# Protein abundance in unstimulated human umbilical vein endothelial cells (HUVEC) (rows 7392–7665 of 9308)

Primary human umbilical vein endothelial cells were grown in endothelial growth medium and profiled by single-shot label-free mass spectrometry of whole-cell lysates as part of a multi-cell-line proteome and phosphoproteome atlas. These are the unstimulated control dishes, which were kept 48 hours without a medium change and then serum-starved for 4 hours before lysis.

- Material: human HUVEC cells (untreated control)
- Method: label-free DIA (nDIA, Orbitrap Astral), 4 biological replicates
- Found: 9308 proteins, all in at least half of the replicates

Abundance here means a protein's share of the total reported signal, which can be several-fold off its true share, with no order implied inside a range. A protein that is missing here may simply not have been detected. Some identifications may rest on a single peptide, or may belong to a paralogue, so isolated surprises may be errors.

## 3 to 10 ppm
- ABCA2
- ABCA6
- ABHD4
- ADCY3
- ADGRL2
- ADPRM
- AFF1
- AFG1L
- AIF1L
- ALAS1
- ALG12
- ALMS1
- AMOTL1
- AMOTL2
- ANKRD10
- ANKRD16
- ANKRD44
- ANKRD49
- AP5B1
- APBA3
- APOE
- ARSK
- ASB1
- ASH1L
- ATP8B2
- B4GALT5
- BAZ2B
- BCORL1
- BEND3
- BRMS1L
- BSCL2
- BTBD19
- BTN2A2
- C1orf174
- C4A
- C4orf33
- CALCRL
- CALML4
- CBX2
- CCDC71
- CCP110
- CD200
- CDC42SE1
- CDK5RAP1
- CEBPB
- CENPH
- CEP152
- CEP55
- CERS5
- CFAP410
- CFLAR
- CHKA
- CNOT8
- CNTRL
- COL1A1
- COQ10B
- CORO2A
- CTSS
- CWC25
- DDX60L
- DIP2C
- DIXDC1
- DLG4
- DOT1L
- DPY19L4
- DUSP22
- DZIP3
- EAPP
- ECM1
- EFNB2
- ENPP1
- ENTPD4
- EPHA4
- ERG
- ERN1
- EVI5L
- FAM20C
- FAM83G
- FAM89B
- FBH1
- FBXL20
- FBXO45
- FBXO9
- FDX2
- FIGNL1
- FOSL1
- FRMD5
- GAB1
- GDF6
- GGT7
- GLMP
- GNPTAB
- GPATCH1
- GPT2
- GRPEL2
- HACE1
- HERPUD1
- HMGXB4
- HOOK2
- HOXC4
- HRH1
- HSPBAP1
- IFI44
- IFT88
- IL4R
- ITPKB
- JADE2
- KAT2A
- KCTD3
- KLF3
- KLHL20
- KLHL7
- LARP6
- LRP8
- LY75
- MAGI3
- MAML2
- MARCHF6
- MBIP
- MCTP1
- MED13
- MED7
- MED9
- MERTK
- MFNG
- MIEF1
- MKRN1
- MLH3
- MMP15
- MOB3B
- MOCS1
- MT-CYB
- MTNAP1
- MTRR
- MVB12B
- MYO18B
- NATD1
- NAV3
- NDUFAF6
- NDUFC1
- NECTIN3
- NEDD9
- NFIX
- NFYA
- NIPA1
- NRGN
- NSD1
- NSL1
- NSMCE2
- NUDT18
- OCC1
- ODF2
- OPLAH
- OSBPL7
- PAFAH2
- PARP16
- PATJ
- PCDH10
- PCDHGA11
- PCNX3
- PDCD1LG2
- PDE4D
- PDE8A
- PDGFA
- PEX12
- PHYH
- PIAS4
- PIK3C2B
- PJA1
- PKIA
- PLCD1
- PLEKHA3
- PLEKHA7
- PLXNB1
- POLI
- POMT2
- PORCN
- POTEI
- POTEJ
- PPARD
- PPP1R16B
- PRDM2
- PTGIS
- RAD9A
- REEP6
- REST
- RFX2
- RGS12
- RILP
- RNF113A
- RNF149
- RNF167
- RNF216
- RNFT1
- RPUSD4
- RUBCN
- RUNDC1
- S1PR1
- SANBR
- SAT2
- SAV1
- SCAP
- SDC2
- SDCBP2
- SEL1L3
- SEMA3C
- SETMAR
- SHPRH
- SIK2
- SLC12A6
- SLC2A3
- SLC41A3
- SLC67A1
- SNX16
- SOX17
- SOX18
- SPA17
- SPATA2
- SPP2
- SPRY1
- SPTB
- SSBP4
- ST13P5
- STARD4
- STBD1
- STIM2
- STK17B
- SUPT3H
- SURF2
- SZT2
- TAF12
- TCP11L2
- TENT2
- TENT4A
- TFPI2
- TGIF2
- THBS3
- THSD1
- TM6SF1
- TMCC2
- TMEM128
- TMEM184C
- TMEM186
- TMEM254
- TMEM98
- TNFAIP8L1
- TNK1
- TNK2
- TOPORS
- TOX
- TPCN1
- TRAF3IP1
- TRMT10A
- TSPAN9
- TSPYL2
- TTPAL
- TWNK
- UBN1
- ULBP3
- ULK1
- VEPH1
- WASH6P
- WASHC2C
- WHR1
- WNK4
- XPA
- YAF2
- ZDHHC21
- ZHX1
- ZHX3
- ZNF316
- ZNF362
- ZNF451
- ZNF629